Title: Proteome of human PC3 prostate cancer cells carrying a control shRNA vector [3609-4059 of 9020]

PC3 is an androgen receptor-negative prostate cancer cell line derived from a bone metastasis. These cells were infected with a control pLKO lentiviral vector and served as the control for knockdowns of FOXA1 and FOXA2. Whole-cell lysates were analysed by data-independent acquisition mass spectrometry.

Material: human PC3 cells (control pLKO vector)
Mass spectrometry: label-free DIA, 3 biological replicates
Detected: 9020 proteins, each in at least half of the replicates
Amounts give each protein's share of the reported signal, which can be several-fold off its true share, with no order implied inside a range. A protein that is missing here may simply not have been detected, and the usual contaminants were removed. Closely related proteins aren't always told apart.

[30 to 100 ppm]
ABCB10 (ATP-binding cassette sub-family B member 10, mitochondrial) [Q9NRK6]
ABCC3 (ATP-binding cassette sub-family C member 3) [O15438]
ADAM15 (Disintegrin and metalloproteinase domain-containing protein 15) [Q13444]
AGPAT3 (1-acyl-sn-glycerol-3-phosphate acyltransferase gamma) [Q9NRZ7]
AMFR (E3 ubiquitin-protein ligase AMFR) [Q9UKV5]
ANAPC4 (Anaphase-promoting complex subunit 4) [Q9UJX5]
ANKS1A (Ankyrin repeat and SAM domain-containing protein 1A) [Q92625]
APOBEC3B (DNA dC->dU-editing enzyme APOBEC-3B) [Q9UH17]
ARIH1 (E3 ubiquitin-protein ligase ARIH1) [Q9Y4X5]
ARRB2 (Beta-arrestin-2) [P32121]
ASB9 (Ankyrin repeat and SOCS box protein 9) [Q96DX5]
ATG4A (Cysteine protease ATG4A) [Q8WYN0]
ATM (Serine-protein kinase ATM) [Q13315]
ATP6V0A2 (V-type proton ATPase 116 kDa subunit a 2) [Q9Y487]
ATP6V1D (V-type proton ATPase subunit D) [Q9Y5K8]
ATRN (Attractin) [O75882]
ATXN3 (Ataxin-3) [P54252]
BAZ1B (Tyrosine-protein kinase BAZ1B) [Q9UIG0]
CALD1 (Caldesmon) [Q05682]
CAV1 (Caveolin-1) [Q03135]
CCDC51 (Mitochondrial potassium channel) [Q96ER9]
CDH11 (Cadherin-11) [P55287]
CIB1 (Calcium and integrin-binding protein 1) [Q99828]
CNPY4 (Protein canopy homolog 4) [Q8N129]
COG4 (Conserved oligomeric Golgi complex subunit 4) [Q9H9E3]
COQ8A (Atypical kinase COQ8A, mitochondrial) [Q8NI60]
CRNKL1 (Crooked neck-like protein 1) [Q9BZJ0]
CTTNBP2NL (CTTNBP2 N-terminal-like protein) [Q9P2B4]
CTU2 (Cytoplasmic tRNA 2-thiolation protein 2) [Q2VPK5]
CUX1 (Protein CASP) [Q13948]
CYP20A1 (Cytochrome P450 20A1) [Q6UW02]
DCTN6 (Dynactin subunit 6) [O00399]
DDHD1 (Phospholipase DDHD1) [Q8NEL9]
DHX33 (ATP-dependent RNA helicase DHX33) [Q9H6R0]
DNAAF2 (Protein kintoun) [Q9NVR5]
DPCD (Protein DPCD) [Q9BVM2]
DPH5 (Diphthine methyl ester synthase) [Q9H2P9]
DSP (Desmoplakin) [P15924]
ELP1 (Elongator complex protein 1) [O95163]
ELP2 (Elongator complex protein 2) [Q6IA86]
EML1 (Echinoderm microtubule-associated protein-like 1) [O00423]
EOGT (EGF domain-specific O-linked N-acetylglucosamine transferase) [Q5NDL2]
EPG5 (Ectopic P granules protein 5 homolog) [Q9HCE0]
ERBIN (Erbin) [Q96RT1]
ERCC2 (General transcription and DNA repair factor IIH helicase subunit XPD) [P18074]
ERI3 (ERI1 exoribonuclease 3) [O43414]
FAF1 (FAS-associated factor 1) [Q9UNN5]
FAR1 (Fatty acyl-CoA reductase 1) [Q8WVX9]
FARS2 (Phenylalanine--tRNA ligase, mitochondrial) [O95363]
FNDC3B (Fibronectin type III domain-containing protein 3B) [Q53EP0]
FUNDC1 (FUN14 domain-containing protein 1) [Q8IVP5]
FUT8 (Alpha-(1,6)-fucosyltransferase) [Q9BYC5]
GBF1 (Golgi-specific brefeldin A-resistance guanine nucleotide exchange factor 1) [Q92538]
GCFC2 (Intron Large complex component GCFC2) [P16383]
GDAP1 (Ganglioside-induced differentiation-associated protein 1) [Q8TB36]
GIT1 (ARF GTPase-activating protein GIT1) [Q9Y2X7]
GLYR1 (Cytokine-like nuclear factor N-PAC) [Q49A26]
GON4L (GON-4-like protein) [Q3T8J9]
GPR89A/GPR89B (Golgi pH regulator A) [B7ZAQ6]
GPRC5C (G-protein coupled receptor family C group 5 member C) [Q9NQ84]
GRK2 (Beta-adrenergic receptor kinase 1) [P25098]
GTF3C1 (General transcription factor 3C polypeptide 1) [Q12789]
GTF3C5 (General transcription factor 3C polypeptide 5) [Q9Y5Q8]
GTPBP1 (GTP-binding protein 1) [O00178]
HAS3 (Hyaluronan synthase 3) [O00219]
HAUS6 (HAUS augmin-like complex subunit 6) [Q7Z4H7]
HDGFL3 (Hepatoma-derived growth factor-related protein 3) [Q9Y3E1]
HERC2 (E3 ubiquitin-protein ligase HERC2) [O95714]
INTS2 (Integrator complex subunit 2) [Q9H0H0]
INTS9 (Integrator complex subunit 9) [Q9NV88]
ITGA1 (Integrin alpha-1) [P56199]
ITPRID2 (Protein ITPRID2) [P28290]
JAK1 (Tyrosine-protein kinase JAK1) [P23458]
KLC2 (Kinesin light chain 2) [Q9H0B6]
KLC4 (Kinesin light chain 4) [Q9NSK0]
LIMD1 (LIM domain-containing protein 1) [Q9UGP4]
LRRC8C (Volume-regulated anion channel subunit LRRC8C) [Q8TDW0]
LYRM4 (LYR motif-containing protein 4) [Q9HD34]
MACROH2A2 (Core histone macro-H2A.2) [Q9P0M6]
MAP3K4 (Mitogen-activated protein kinase kinase kinase 4) [Q9Y6R4]
MAPK8 (Mitogen-activated protein kinase 8) [P45983]
MAX (Protein max) [P61244]
MBD2 (Methyl-CpG-binding domain protein 2) [Q9UBB5]
MCM3AP (Germinal-center associated nuclear protein) [O60318]
MED25 (Mediator of RNA polymerase II transcription subunit 25) [Q71SY5]
MISP (Mitotic interactor and substrate of PLK1) [Q8IVT2]
MLLT11 (Protein AF1q) [Q13015]
MOCS2 (Molybdopterin synthase catalytic subunit) [O96007]
MPHOSPH8 (M-phase phosphoprotein 8) [Q99549]
MRPL2 (Large ribosomal subunit protein uL2m) [Q5T653]
MSTO1 (Protein misato homolog 1) [Q9BUK6]
MTCH1 (Mitochondrial carrier homolog 1) [Q9NZJ7]
MTFR1L (Mitochondrial fission regulator 1-like) [Q9H019]
MTMR1 (Phosphatidylinositol-3-phosphate phosphatase MTMR1) [Q13613]
MZT1 (Mitotic-spindle organizing protein 1) [Q08AG7]
NHERF2 (Na(+)/H(+) exchange regulatory cofactor NHE-RF2) [Q15599]
NIT1 (Deaminated glutathione amidase) [Q86X76]
NRM (Nurim) [Q8IXM6]
NT5C3A (Cytosolic 5'-nucleotidase 3A) [Q9H0P0]
NUB1 (NEDD8 ultimate buster 1) [Q9Y5A7]
NUBP1 (Cytosolic Fe-S cluster assembly factor NUBP1) [P53384]
PACS1 (Phosphofurin acidic cluster sorting protein 1) [Q6VY07]
PCCA (Propionyl-CoA carboxylase alpha chain, mitochondrial) [P05165]
PFKFB4 (6-phosphofructo-2-kinase/fructose-2,6-bisphosphatase 4) [Q16877]
PKP1 (Plakophilin-1) [Q13835]
PLD1 (Phospholipase D1) [Q13393]
PLIN4 (Perilipin-4) [Q96Q06]
PNPO (Pyridoxine-5'-phosphate oxidase) [Q9NVS9]
POLB (DNA polymerase beta) [P06746]
POLRMT (DNA-directed RNA polymerase, mitochondrial) [O00411]
POU2F1 (POU domain, class 2, transcription factor 1) [P14859]
PPFIA1 (Liprin-alpha-1) [Q13136]
PPHLN1 (Periphilin-1) [Q8NEY8]
PUS1 (Pseudouridylate synthase 1 homolog) [Q9Y606]
QNG1 (Queuosine 5'-phosphate N-glycosylase/hydrolase) [Q5T6V5]
QPCTL (Glutaminyl-peptide cyclotransferase-like protein) [Q9NXS2]
RAF1 (RAF proto-oncogene serine/threonine-protein kinase) [P04049]
RBBP6 (E3 ubiquitin-protein ligase RBBP6) [Q7Z6E9]
RBM26 (RNA-binding protein 26) [Q5T8P6]
RCAN1 (Calcipressin-1) [P53805]
RIF1 (Telomere-associated protein RIF1) [Q5UIP0]
RIOK2 (Serine/threonine-protein kinase RIO2) [Q9BVS4]
RMC1 (Regulator of MON1-CCZ1 complex) [Q96DM3]
RMND1 (Required for meiotic nuclear division protein 1 homolog) [Q9NWS8]
RNASET2 (Ribonuclease T2) [O00584]
RNF126 (E3 ubiquitin-protein ligase RNF126) [Q9BV68]
RNF14 (E3 ubiquitin-protein ligase RNF14) [Q9UBS8]
RRP7A (Ribosomal RNA-processing protein 7 homolog A) [Q9Y3A4]
RUSF1 (RUS family member 1) [Q96GQ5]
SARS2 (Serine--tRNA ligase, mitochondrial) [Q9NP81]
SCRN2 (Secernin-2) [Q96FV2]
SDAD1 (Protein SDA1 homolog) [Q9NVU7]
SERPINB7 (Serpin B7) [O75635]
SLC12A9 (Solute carrier family 12 member 9) [Q9BXP2]
SMARCC1 (SWI/SNF complex subunit SMARCC1) [Q92922]
SMARCE1 (SWI/SNF-related matrix-associated actin-dependent regulator of chromatin subfamily E member 1) [Q969G3]
SNX27 (Sorting nexin-27) [Q96L92]
SPATA20 (Spermatogenesis-associated protein 20) [Q8TB22]
SPG11 (Spatacsin) [Q96JI7]
STC2 (Stanniocalcin-2) [O76061]
SUN1 (SUN domain-containing protein 1) [O94901]
SURF2 (Surfeit locus protein 2) [Q15527]
TAB1 (TGF-beta-activated kinase 1 and MAP3K7-binding protein 1) [Q15750]
TAF2 (Transcription initiation factor TFIID subunit 2) [Q6P1X5]
TEX10 (Testis-expressed protein 10) [Q9NXF1]
TFIP11 (Tuftelin-interacting protein 11) [Q9UBB9]
TIMM21 (Mitochondrial import inner membrane translocase subunit Tim21) [Q9BVV7]
TIMM29 (Mitochondrial import inner membrane translocase subunit Tim29) [Q9BSF4]
TMEM11 (Transmembrane protein 11, mitochondrial) [P17152]
TMEM161B (Transmembrane protein 161B) [Q8NDZ6]
TRAM1 (Translocating chain-associated membrane protein 1) [Q15629]
TRAPPC1 (Trafficking protein particle complex subunit 1) [Q9Y5R8]
TRAPPC10 (Trafficking protein particle complex subunit 10) [P48553]
TRIM56 (E3 ubiquitin-protein ligase TRIM56) [Q9BRZ2]
TTC9C (Tetratricopeptide repeat protein 9C) [Q8N5M4]
TWSG1 (Twisted gastrulation protein homolog 1) [Q9GZX9]
TXLNA (Alpha-taxilin) [P40222]
UBXN6 (UBX domain-containing protein 6) [Q9BZV1]
UHRF1 (E3 ubiquitin-protein ligase UHRF1) [Q96T88]
VARS2 (Valine--tRNA ligase, mitochondrial) [Q5ST30]
VPS26B (Vacuolar protein sorting-associated protein 26B) [Q4G0F5]
VPS28 (Vacuolar protein sorting-associated protein 28 homolog) [Q9UK41]
VPS33B (Vacuolar protein sorting-associated protein 33B) [Q9H267]
VPS52 (Vacuolar protein sorting-associated protein 52 homolog) [Q8N1B4]
WAPL (Wings apart-like protein homolog) [Q7Z5K2]
WDR26 (WD repeat-containing protein 26) [Q9H7D7]
WDR82 (WD repeat-containing protein 82) [Q6UXN9]
XXYLT1 (Xyloside xylosyltransferase 1) [Q8NBI6]
YTHDF2 (YTH domain-containing family protein 2) [Q9Y5A9]
ZCCHC3 (Zinc finger CCHC domain-containing protein 3) [Q9NUD5]
ZCRB1 (Zinc finger CCHC-type and RNA-binding motif-containing protein 1) [Q8TBF4]
ZFYVE19 (Abscission/NoCut checkpoint regulator) [Q96K21]
ZNF346 (Zinc finger protein 346) [Q9UL40]
ZNF83 (Alternative protein ZNF83) [L0R8M2]

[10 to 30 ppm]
ABCC4 (ATP-binding cassette sub-family C member 4) [O15439]
ACTR1B (Beta-centractin) [P42025]
ADARB1 (Double-stranded RNA-specific editase 1) [P78563]
AFAP1 (Actin filament-associated protein 1) [Q8N556]
AFDN (Afadin) [P55196]
AGFG2 (Arf-GAP domain and FG repeat-containing protein 2) [O95081]
AKT2 (RAC-beta serine/threonine-protein kinase) [P31751]
ALKBH2 (DNA oxidative demethylase ALKBH2) [Q6NS38]
ALKBH5 (RNA demethylase ALKBH5) [Q6P6C2]
AMPD3 (AMP deaminase 3) [Q01432]
AMZ2 (Archaemetzincin-2) [Q86W34]
ANAPC1 (Anaphase-promoting complex subunit 1) [Q9H1A4]
ANAPC5 (Anaphase-promoting complex subunit 5) [Q9UJX4]
ANKFY1 (Rabankyrin-5) [Q9P2R3]
ANLN (Anillin) [Q9NQW6]
APBA2 (Amyloid-beta A4 precursor protein-binding family A member 2) [Q99767]
APBB1 (Amyloid beta precursor protein binding family B member 1) [O00213]
ARID1A (AT-rich interactive domain-containing protein 1A) [O14497]
ARIH2 (E3 ubiquitin-protein ligase ARIH2) [O95376]
ARL2BP (ADP-ribosylation factor-like protein 2-binding protein) [Q9Y2Y0]
ASB6 (Ankyrin repeat and SOCS box protein 6) [Q9NWX5]
ASRGL1 (Isoaspartyl peptidase/L-asparaginase) [Q7L266]
BAZ1A (Bromodomain adjacent to zinc finger domain protein 1A) [Q9NRL2]
BCAR3 (Breast cancer anti-estrogen resistance protein 3) [O75815]
BCL7B (B-cell CLL/lymphoma 7 protein family member B) [Q9BQE9]
BCS1L (Mitochondrial chaperone BCS1) [Q9Y276]
BPTF (Nucleosome-remodeling factor subunit BPTF) [Q12830]
C9orf78 (Splicing factor C9orf78) [Q9NZ63]
CADM4 (Cell adhesion molecule 4) [Q8NFZ8]
CARD19 (Caspase recruitment domain-containing protein 19) [Q96LW7]
CASK (Peripheral plasma membrane protein CASK) [O14936]
CBLB (E3 ubiquitin-protein ligase CBL-B) [Q13191]
CCDC25 (Coiled-coil domain-containing protein 25) [Q86WR0]
CCN2 (CCN family member 2) [P29279]
CD276 (CD276 antigen) [Q5ZPR3]
CD81 (CD81 antigen) [P60033]
CDC42EP2 (Cdc42 effector protein 2) [O14613]
CERT1 (Ceramide transfer protein) [Q9Y5P4]
CHKB (Choline/ethanolamine kinase) [Q9Y259]
CISD1 (CDGSH iron-sulfur domain-containing protein 1) [Q9NZ45]
CLIP2 (CAP-Gly domain-containing linker protein 2) [Q9UDT6]
CLP1 (Polyribonucleotide 5'-hydroxyl-kinase Clp1) [Q92989]
CLU (Clusterin) [P10909]
CNOT2 (CCR4-NOT transcription complex subunit 2) [Q9NZN8]
CNOT4 (CCR4-NOT transcription complex subunit 4) [O95628]
COG3 (Conserved oligomeric Golgi complex subunit 3) [Q96JB2]
COG6 (Conserved oligomeric Golgi complex subunit 6) [Q9Y2V7]
COMMD6 (COMM domain-containing protein 6) [Q7Z4G1]
COX11 (Cytochrome c oxidase assembly protein COX11, mitochondrial) [Q9Y6N1]
CROT (Peroxisomal carnitine O-octanoyltransferase) [Q9UKG9]
CSNK1D (Casein kinase I isoform delta) [P48730]
CSNK1G2 (Casein kinase I isoform gamma-2) [P78368]
CTDNEP1 (CTD nuclear envelope phosphatase 1) [O95476]
CXorf38 (Uncharacterized protein CXorf38) [Q8TB03]
D2HGDH (D-2-hydroxyglutarate dehydrogenase, mitochondrial) [Q8N465]
DCAF6 (DDB1- and CUL4-associated factor 6) [Q58WW2]
DCTN4 (Dynactin subunit 4) [Q9UJW0]
DDX52 (Probable ATP-dependent RNA helicase DDX52) [Q9Y2R4]
DDX59 (Probable ATP-dependent RNA helicase DDX59) [Q5T1V6]
DHX29 (ATP-dependent RNA helicase DHX29) [Q7Z478]
DHX37 (Probable ATP-dependent RNA helicase DHX37) [Q8IY37]
DHX38 (Pre-mRNA-splicing factor ATP-dependent RNA helicase PRP16) [Q92620]
DICER1 (Endoribonuclease Dicer) [Q9UPY3]
DKK1 (Dickkopf-related protein 1) [O94907]
DNAJB2 (DnaJ homolog subfamily B member 2) [P25686]
DOCK4 (Dedicator of cytokinesis protein 4) [Q8N1I0]
DPF3 (Zinc finger protein DPF3) [Q92784]
DPM3 (Dolichol-phosphate mannosyltransferase subunit 3) [Q9P2X0]
DTX3L (E3 ubiquitin-protein ligase DTX3L) [Q8TDB6]
DUSP6 (Dual specificity protein phosphatase 6) [Q16828]
ECE1 (Endothelin-converting enzyme 1) [P42892]
EED (Polycomb protein EED) [O75530]
EIF1AD (Probable RNA-binding protein EIF1AD) [Q8N9N8]
ELP5 (Elongator complex protein 5) [Q8TE02]
EMC9 (ER membrane protein complex subunit 9) [Q9Y3B6]
ENPP1 (Ectonucleotide pyrophosphatase/phosphodiesterase family member 1) [P22413]
EPB41L3 (Band 4.1-like protein 3) [Q9Y2J2]
ERAL1 (GTPase Era, mitochondrial) [O75616]
FADD (FAS-associated death domain protein) [Q13158]
FAM120C (Constitutive coactivator of PPAR-gamma-like protein 2) [Q9NX05]
FCGRT (IgG receptor FcRn large subunit p51) [P55899]
FDX1 (Adrenodoxin, mitochondrial) [P10109]
FECH (Ferrochelatase, mitochondrial) [P22830]
FHIP2A (FHF complex subunit HOOK interacting protein 2A) [Q5W0V3]
FIBP (Acidic fibroblast growth factor intracellular-binding protein) [O43427]
FLYWCH2 (FLYWCH family member 2) [Q96CP2]
FOXK2 (Forkhead box protein K2) [Q01167]
FOXP1 (Forkhead box protein P1) [Q9H334]
FPGS (Folylpolyglutamate synthase, mitochondrial) [Q05932]
GAK (Cyclin-G-associated kinase) [O14976]
GGA1 (ADP-ribosylation factor-binding protein GGA1) [Q9UJY5]
GMIP (GEM-interacting protein) [Q9P107]
GNL2 (Nucleolar GTP-binding protein 2) [Q13823]
GPN1 (GPN-loop GTPase 1) [Q9HCN4]
GPR107 (Protein GPR107) [Q5VW38]
GPT2 (Alanine aminotransferase 2) [Q8TD30]
GRAMD1B (Protein Aster-B) [Q3KR37]
GTF2H2C (General transcription factor IIH subunit 2-like protein) [Q6P1K8]
H6PD (GDH/6PGL endoplasmic bifunctional protein) [O95479]
HIP1 (Huntingtin-interacting protein 1) [O00291]
HLCS (Biotin--protein ligase) [P50747]
HMCES (Abasic site processing protein HMCES) [Q96FZ2]
HSD17B2 (17-beta-hydroxysteroid dehydrogenase type 2) [P37059]
HSP90AA2P (Heat shock protein HSP 90-alpha A2) [Q14568]
INHBA (Inhibin beta A chain) [P08476]
ISG20L2 (Interferon-stimulated 20 kDa exonuclease-like 2) [Q9H9L3]
ISY1 (Pre-mRNA-splicing factor ISY1 homolog) [Q9ULR0]
ISYNA1 (Inositol-3-phosphate synthase 1) [Q9NPH2]
ITSN1 (Intersectin-1) [Q15811]
KCT2 (Keratinocyte-associated transmembrane protein 2) [Q8NC54]
KLHL13 (Kelch-like protein 13) [Q9P2N7]
LARP7 (La-related protein 7) [Q4G0J3]
LIMCH1 (LIM and calponin homology domains-containing protein 1) [Q9UPQ0]
LPCAT3 (Lysophospholipid acyltransferase 5) [Q6P1A2]
LPGAT1 (Acyl-CoA:lysophosphatidylglycerol acyltransferase 1) [Q92604]
LRCH3 (DISP complex protein LRCH3) [Q96II8]
MAEA (E3 ubiquitin-protein transferase MAEA) [Q7L5Y9]
MAGED4 (Melanoma-associated antigen D4) [Q96JG8]
MAGI1 (Membrane-associated guanylate kinase, WW and PDZ domain-containing protein 1) [Q96QZ7]
MALT1 (Mucosa-associated lymphoid tissue lymphoma translocation protein 1) [Q9UDY8]
MAP4K3 (Mitogen-activated protein kinase kinase kinase kinase 3) [Q8IVH8]
MAPK9 (Mitogen-activated protein kinase 9) [P45984]
MAPRE3 (Microtubule-associated protein RP/EB family member 3) [Q9UPY8]
MBD1 (Methyl-CpG-binding domain protein 1) [Q9UIS9]
MCRIP1 (Mapk-regulated corepressor-interacting protein 1) [C9JLW8]
MED12 (Mediator of RNA polymerase II transcription subunit 12) [Q93074]
MED15 (Mediator of RNA polymerase II transcription subunit 15) [Q96RN5]
MED20 (Mediator of RNA polymerase II transcription subunit 20) [Q9H944]
MFAP1 (Microfibrillar-associated protein 1) [P55081]
MFN2 (Mitofusin-2) [O95140]
MFSD3 (Major facilitator superfamily domain-containing protein 3) [Q96ES6]
MGAT1 (Alpha-1,3-mannosyl-glycoprotein 2-beta-N-acetylglucosaminyltransferase) [P26572]
MICAL1 ([F-actin]-monooxygenase MICAL1) [Q8TDZ2]
MIF (Macrophage migration inhibitory factor) [P14174]
MOB2 (MOB kinase activator 2) [Q70IA6]
MPZL1 (Myelin protein zero-like protein 1) [O95297]
MRPL27 (Large ribosomal subunit protein bL27m) [Q9P0M9]
MRPS26 (Small ribosomal subunit protein mS26) [Q9BYN8]
MTCL2 (Microtubule cross-linking factor 2) [O94964]
MTIF2 (Translation initiation factor IF-2, mitochondrial) [P46199]
NAGA (Alpha-N-acetylgalactosaminidase) [P17050]
NAT14 (Probable N-acetyltransferase 14) [Q8WUY8]
NCOR1 (Nuclear receptor corepressor 1) [O75376]
NDUFA12 (NADH dehydrogenase [ubiquinone] 1 alpha subcomplex subunit 12) [Q9UI09]
NDUFAF6 (NADH dehydrogenase (ubiquinone) complex I, assembly factor 6) [Q330K2]
NDUFB5 (NADH dehydrogenase [ubiquinone] 1 beta subcomplex subunit 5, mitochondrial) [O43674]
NEDD1 (Protein NEDD1) [Q8NHV4]
NFKBIE (NF-kappa-B inhibitor epsilon) [O00221]
NFYB (Nuclear transcription factor Y subunit beta) [P25208]
NIPBL (Nipped-B-like protein) [Q6KC79]
NME7 (Nucleoside diphosphate kinase homolog 7) [Q9Y5B8]
NOA1 (Nitric oxide-associated protein 1) [Q8NC60]
NOL7 (U3 small nucleolar RNA-associated protein NOL7) [Q9UMY1]
NOP14 (Nucleolar protein 14) [P78316]
NOVA2 (RNA-binding protein Nova-2) [Q9UNW9]
NUDT12 (NAD-capped RNA hydrolase NUDT12) [Q9BQG2]
NUDT16L1 (Tudor-interacting repair regulator protein) [Q9BRJ7]
NUSAP1 (Nucleolar and spindle-associated protein 1) [Q9BXS6]
OGFOD1 (Prolyl 3-hydroxylase OGFOD1) [Q8N543]
ORC4 (Origin recognition complex subunit 4) [O43929]
PARP4 (Protein mono-ADP-ribosyltransferase PARP4) [Q9UKK3]
PARVB (Beta-parvin) [Q9HBI1]
PDCL (Phosducin-like protein) [Q13371]
PDE6D (Retinal rod rhodopsin-sensitive cGMP 3',5'-cyclic phosphodiesterase subunit delta) [O43924]
PHIP (PH-interacting protein) [Q8WWQ0]
PHKG2 (Phosphorylase b kinase gamma catalytic chain, liver/testis isoform) [P15735]
PHLDB2 (Pleckstrin homology-like domain family B member 2) [Q86SQ0]
PHRF1 (PHD and RING finger domain-containing protein 1) [Q9P1Y6]
PIAS2 (E3 SUMO-protein ligase PIAS2) [O75928]
PIK3R4 (Phosphoinositide 3-kinase regulatory subunit 4) [Q99570]
PIP4P1 (Type 1 phosphatidylinositol 4,5-bisphosphate 4-phosphatase) [Q86T03]
POLA1 (DNA polymerase alpha catalytic subunit) [P09884]
POLA2 (DNA polymerase alpha subunit B) [Q14181]
POLE3 (DNA polymerase epsilon subunit 3) [Q9NRF9]
POLG2 (DNA polymerase subunit gamma-2) [Q9UHN1]
POLR1H (DNA-directed RNA polymerase I subunit RPA12) [Q9P1U0]
POLR2G (DNA-directed RNA polymerase II subunit RPB7) [P62487]
POLR3F (DNA-directed RNA polymerase III subunit RPC6) [Q9H1D9]
PPL (Periplakin) [O60437]
PPM1H (Protein phosphatase 1H) [Q9ULR3]
PPWD1 (Peptidylprolyl isomerase domain and WD repeat-containing protein 1) [Q96BP3]
PRKAB1 (5'-AMP-activated protein kinase subunit beta-1) [Q9Y478]
PRKAB2 (5'-AMP-activated protein kinase subunit beta-2) [O43741]
PTPN6 (Tyrosine-protein phosphatase non-receptor type 6) [P29350]
PUM1 (Pumilio homolog 1) [Q14671]
QSOX1 (Sulfhydryl oxidase 1) [O00391]
QSOX2 (Sulfhydryl oxidase 2) [Q6ZRP7]
R3HDM4 (R3H domain-containing protein 4) [Q96D70]
RAB11FIP1 (Rab11 family-interacting protein 1) [Q6WKZ4]
RAB29 (Ras-related protein Rab-7L1) [O14966]
RAB34 (Ras-related protein Rab-34) [Q9BZG1]
RABGEF1 (Rab5 GDP/GTP exchange factor) [Q9UJ41]
RACGAP1 (Rac GTPase-activating protein 1) [Q9H0H5]
RBM34 (RNA-binding protein 34) [P42696]
RBM6 (RNA-binding protein 6) [P78332]
RDH13 (Retinol dehydrogenase 13) [Q8NBN7]
REPS1 (RalBP1-associated Eps domain-containing protein 1) [Q96D71]
RHBDD2 (Rhomboid domain-containing protein 2) [Q6NTF9]
RHOF (Rho-related GTP-binding protein RhoF) [Q9HBH0]
RHPN2 (Rhophilin-2) [Q8IUC4]
RIOX2 (Ribosomal oxygenase 2) [Q8IUF8]
RMND5A (E3 ubiquitin-protein transferase RMND5A) [Q9H871]
RNF214 (RING finger protein 214) [Q8ND24]
RNF7 (RING-box protein 2) [Q9UBF6]
RPRD1A (Regulation of nuclear pre-mRNA domain-containing protein 1A) [Q96P16]
RPS29 (Small ribosomal subunit protein uS14) [P62273]
RPS6KB2 (Ribosomal protein S6 kinase beta-2) [Q9UBS0]
RPTOR (Regulatory-associated protein of mTOR) [Q8N122]
RPUSD2 (Pseudouridylate synthase RPUSD2) [Q8IZ73]
RSF1 (Remodeling and spacing factor 1) [Q96T23]
RSRC2 (Arginine/serine-rich coiled-coil protein 2) [Q7L4I2]
SAP30BP (SAP30-binding protein) [Q9UHR5]
SBNO1 (Protein strawberry notch homolog 1) [A3KN83]
SCML2 (Sex comb on midleg-like protein 2) [Q9UQR0]
SEC11A (Signal peptidase complex catalytic subunit SEC11A) [P67812]
SELENOF (Selenoprotein F) [O60613]
SH3BP1 (SH3 domain-binding protein 1) [Q9Y3L3]
SLC25A15 (Mitochondrial ornithine transporter 1) [Q9Y619]
SLC26A2 (Sulfate transporter) [P50443]
SLC27A3 (Long-chain fatty acid transport protein 3) [Q5K4L6]
SLC7A5 (Large neutral amino acids transporter small subunit 1) [Q01650]
SMG8 (Nonsense-mediated mRNA decay factor SMG8) [Q8ND04]
SMIM20 (Small integral membrane protein 20) [Q8N5G0]
SMYD3 (Histone-lysine N-methyltransferase SMYD3) [Q9H7B4]
SNAPIN (SNARE-associated protein Snapin) [O95295]
SNX24 (Sorting nexin-24) [Q9Y343]
SORT1 (Sortilin) [Q99523]
SPATS2L (SPATS2-like protein) [Q9NUQ6]
SPTLC2 (Serine palmitoyltransferase 2) [O15270]
STAP2 (Signal-transducing adaptor protein 2) [Q9UGK3]
STARD10 (START domain-containing protein 10) [Q9Y365]
STK3 (Serine/threonine-protein kinase 3) [Q13188]
TDP1 (Tyrosyl-DNA phosphodiesterase 1) [Q9NUW8]
TDRKH (Tudor and KH domain-containing protein) [Q9Y2W6]
TIMM17B (Mitochondrial import inner membrane translocase subunit Tim17-B) [O60830]
TIMM23 (Mitochondrial import inner membrane translocase subunit Tim23) [O14925]
TM9SF1 (Transmembrane 9 superfamily member 1) [O15321]
TMEM147 (BOS complex subunit TMEM147) [Q9BVK8]
TMEM97 (Sigma intracellular receptor 2) [Q5BJF2]
TMX3 (Protein disulfide-isomerase TMX3) [Q96JJ7]
TNFRSF10A (Tumor necrosis factor receptor superfamily member 10A) [O00220]
TOR1AIP2 (Torsin-1A-interacting protein 2) [Q8NFQ8]
TPRG1L (Tumor protein p63-regulated gene 1-like protein) [Q5T0D9]
TRIM26 (Tripartite motif-containing protein 26) [Q12899]
TRIM32 (E3 ubiquitin-protein ligase TRIM32) [Q13049]
TRIM33 (E3 ubiquitin-protein ligase TRIM33) [Q9UPN9]
TSPYL1 (Testis-specific Y-encoded-like protein 1) [Q9H0U9]
TSPYL2 (Testis-specific Y-encoded-like protein 2) [Q9H2G4]
TSSC4 (U5 small nuclear ribonucleoprotein TSSC4) [Q9Y5U2]
TTC4 (Tetratricopeptide repeat protein 4) [O95801]
TTPAL (Alpha-tocopherol transfer protein-like) [Q9BTX7]
TUBGCP3 (Gamma-tubulin complex component 3) [Q96CW5]
TUSC2 (Tumor suppressor candidate 2) [O75896]
TXNDC15 (Thioredoxin domain-containing protein 15) [Q96J42]
TYW5 (tRNA wybutosine-synthesizing protein 5) [A2RUC4]
UBAP1 (Ubiquitin-associated protein 1) [Q9NZ09]
UBE2J2 (Ubiquitin-conjugating enzyme E2 J2) [Q8N2K1]
UBE2S (Ubiquitin-conjugating enzyme E2 S) [Q16763]
UBTD1 (Ubiquitin domain-containing protein 1) [Q9HAC8]
USP11 (Ubiquitin carboxyl-terminal hydrolase 11) [P51784]
VHL (von Hippel-Lindau disease tumor suppressor) [P40337]
VMA12 (Vacuolar ATPase assembly protein VMA12) [Q8N511]
VPS36 (Vacuolar protein-sorting-associated protein 36) [Q86VN1]
VPS37C (Vacuolar protein sorting-associated protein 37C) [A5D8V6]
VPS8 (Vacuolar protein sorting-associated protein 8 homolog) [Q8N3P4]
WASL (Actin nucleation-promoting factor WASL) [O00401]
WDR47 (WD repeat-containing protein 47) [O94967]
WDR59 (GATOR2 complex protein WDR59) [Q6PJI9]
WDR70 (WD repeat-containing protein 70) [Q9NW82]
WIPI1 (WD repeat domain phosphoinositide-interacting protein 1) [Q5MNZ9]
WWC3 (Protein WWC3) [Q9ULE0]
YJU2 (Splicing factor YJU2) [Q9BW85]
ZBTB8OS (Protein archease) [Q8IWT0]
ZDHHC13 (Palmitoyltransferase ZDHHC13) [Q8IUH4]
ZMYM4 (Zinc finger MYM-type protein 4) [Q5VZL5]
ZNF281 (Zinc finger protein 281) [Q9Y2X9]
ZNG1B (Zinc-regulated GTPase metalloprotein activator 1B) [Q8IUF1]